Title: SM 35:1;O2

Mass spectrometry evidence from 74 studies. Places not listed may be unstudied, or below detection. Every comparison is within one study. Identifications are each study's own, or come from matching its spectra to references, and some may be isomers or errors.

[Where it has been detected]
* blood plasma (Homo sapiens) | 14 studies
* blood plasma (Mus musculus) | 5 studies
* heart (Mus musculus) | 4 studies
* blood serum (Mus musculus) | 4 studies
* liver (Mus musculus) | 3 studies
* blood plasma (Rattus norvegicus) | 3 studies
* blood serum (Homo sapiens) | 2 studies
* left ventricle (Homo sapiens) | 2 studies
* ear skin (Mus musculus) | 2 studies
* right ventricle (Rattus norvegicus) | 2 studies
* skeletal muscle (Bos taurus) | 1 study
* MDCK cells (Canis lupus familiaris) | 1 study
* 17CM98 cells (Canis lupus familiaris) | 1 study
* Abram cells (Canis lupus familiaris) | 1 study
* Angus cells (Canis lupus familiaris) | 1 study
* Bliley cells (Canis lupus familiaris) | 1 study
* C2 cells (Canis lupus familiaris) | 1 study
* CML10C2 cells (Canis lupus familiaris) | 1 study
* CML6M cells (Canis lupus familiaris) | 1 study
* CMT12 cells (Canis lupus familiaris) | 1 study
* CMT27 cells (Canis lupus familiaris) | 1 study
* CTAC cells (Canis lupus familiaris) | 1 study
* Cindy-HSA cells (Canis lupus familiaris) | 1 study
* D17 cells (Canis lupus familiaris) | 1 study
* DH82 cells (Canis lupus familiaris) | 1 study
* Den-HSA cells (Canis lupus familiaris) | 1 study
* Gracie cells (Canis lupus familiaris) | 1 study
* HMPOS cells (Canis lupus familiaris) | 1 study
* Jones cells (Canis lupus familiaris) | 1 study
* Kinsey cells (Canis lupus familiaris) | 1 study
* McKinley cells (Canis lupus familiaris) | 1 study
* Moresco cells (Canis lupus familiaris) | 1 study
* Nike cells (Canis lupus familiaris) | 1 study
* OS24 cells (Canis lupus familiaris) | 1 study
* OSA8 cells (Canis lupus familiaris) | 1 study
* PARKS cells (Canis lupus familiaris) | 1 study
* SB cells (Canis lupus familiaris) | 1 study
* STSA-1 cells (Canis lupus familiaris) | 1 study
* Tyler1 cells (Canis lupus familiaris) | 1 study
* Tyler2 cells (Canis lupus familiaris) | 1 study
* Yamane cells (Canis lupus familiaris) | 1 study
* skeletal muscle (Danio rerio) | 1 study
* whole body (Haemonchus contortus) | 1 study
* liver (Homo sapiens) | 1 study
* subcutaneous adipose tissue (Homo sapiens) | 1 study
* visceral adipose tissue (Homo sapiens) | 1 study
* 22Rv1 cells (Homo sapiens) | 1 study
* feces (Homo sapiens) | 1 study
* HCT116 cells (Homo sapiens) | 1 study
* superior frontal grey matter (Homo sapiens) | 1 study
* superior frontal white matter (Homo sapiens) | 1 study
* superior parietal grey matter (Homo sapiens) | 1 study
* superior parietal white matter (Homo sapiens) | 1 study
* fallopian tube epithelial cells (Homo sapiens) | 1 study
* ovarian cancer cells (Homo sapiens) | 1 study
* A375 cells (Homo sapiens) | 1 study
* aortic valve (Homo sapiens) | 1 study
* U2OS cells (Homo sapiens) | 1 study
* frontal cortex (Homo sapiens) | 1 study
* blood (Homo sapiens) | 1 study
* RCC4 cells (Homo sapiens) | 1 study
* HT-1080 cells (Homo sapiens) | 1 study
* white adipose tissue (Homo sapiens) | 1 study
* A549 cells (Homo sapiens) | 1 study
* kidney (Mus musculus) | 1 study
* skeletal muscle (Mus musculus) | 1 study
* small intestine (Mus musculus) | 1 study
* testis (Mus musculus) | 1 study
* blood plasma (Mus musculus with Plasmodium chabaudi) | 1 study
* spleen B cells (Mus musculus) | 1 study
* cultured kidney cells (Mus musculus) | 1 study
* colon mucosa (Mus musculus) | 1 study
* lung (Mus musculus) | 1 study
* proximal small intestine contents (Mus musculus) | 1 study
* mid small intestine contents (Mus musculus) | 1 study
* distal small intestine contents (Mus musculus) | 1 study
* heart ventricle (Mus musculus) | 1 study
* liver tumor (Mus musculus) | 1 study
* CD8+ T cells (Mus musculus) | 1 study
* mPDAC1 cells (Mus musculus) | 1 study
* pancreatic cancer cells (Mus musculus) | 1 study
* cerebral cortex (Mus musculus) | 1 study
* gastrocnemius muscle (Mus musculus) | 1 study
* feces (Mus musculus) | 1 study
* bone marrow-derived macrophages (Mus musculus) | 1 study
* brain (Mus musculus) | 1 study
* blood serum (Rattus norvegicus) | 1 study
* hippocampus (Rattus norvegicus) | 1 study
* gastrocnemius muscle (Rattus norvegicus) | 1 study
* heart (Rattus norvegicus) | 1 study
* kidney (Rattus norvegicus) | 1 study
* lung (Rattus norvegicus) | 1 study
* liver (Rattus norvegicus) | 1 study
* brown adipose tissue (Rattus norvegicus) | 1 study
* white adipose tissue (Rattus norvegicus) | 1 study

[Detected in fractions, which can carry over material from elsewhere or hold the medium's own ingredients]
* skeletal muscle, mitochondria (Homo sapiens) | 1 study
* frontal cortex, extracellular vesicles (Homo sapiens) | 1 study
* endothelial cells, extracellular vesicles (Mus musculus) | 1 study
* kidney cortex, mitochondria (Rattus norvegicus) | 1 study

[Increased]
* tricuspid aortic valve tissue from female patients with fibro-calcific aortic valve disease | calcific vs mildly diseased section | 2× (n=6)
* blood plasma of adult male F344 rats | 8 weeks endurance training vs sedentary control, male rats | 1.5× (n=5)
* blood plasma of rats fed a high-fat diet vs blood plasma of rats fed a low-fat control diet | high-fat diet vs low-fat control diet, before meal | 2.4× (n=10)
* blood plasma of rats fed a high-fat diet vs blood plasma of rats fed a low-fat control diet | high-fat diet vs low-fat control diet, after meal | 2× (n=10)
* serum of adult male C57BL/6J mice | offspring high-fat diet vs control diet, mothers on control diet | 1.5× (n=7)
* serum of 250-day-old female mice | high fat diet vs control diet, in Chchd10 S55L mutant mice | 1.7× (n=6)
* activated OT-I CD8+ T cells from mice expanded in culture | phosphoethanolamine (3 days) vs control medium | 1.5× (n=5)
* activated OT-I CD8+ T cells from mice expanded in culture | phosphoethanolamine (5 days) vs control medium | 1.5× (n=5)
* cecal content of cefoperazone-treated adult C57BL/6 mice | 30 h after C. difficile challenge vs before challenge | 4.1× (n=7)
* mouse Ift88-null kidney cells | Ift88 knockout vs Ift88 rescue | 1.6× (n=6)
* human HCT 116 colon carcinoma cells | outer layer of 3D spheroid vs 2D monolayer | 1.5× (n=4)
* heart of 75-day-old mice | high fat diet vs control diet, in CHCHD10 S55L heterozygous mice | 2.1× (n=8)
* KrasG12D; Trp53-null mouse pancreatic ductal adenocarcinoma cells (mPDAC1) cultured in RPMI-1640 | lipid-depleted vs lipid-replete serum, in RPMI | 2× (n=3)

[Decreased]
* human A549 lung cancer cells | 10 µM fumonisin B1 vs vehicle | 2.4× (n=3)
* skeletal muscle of 8-10 week old male C57BL/6J mice | Fads2 knockout vs wild type | 1.7× (n=3)